## CL 16:1_16:1_16:1_16:1

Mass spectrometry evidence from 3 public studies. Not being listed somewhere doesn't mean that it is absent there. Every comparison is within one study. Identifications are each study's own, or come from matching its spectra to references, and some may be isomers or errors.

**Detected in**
- A549 cells (Homo sapiens): 2 studies
- LS174T cells (Homo sapiens): 1 study
- A549 cells (Homo sapiens with Rickettsia parkeri): 1 study
- MIA PaCa-2 cells (Homo sapiens): 1 study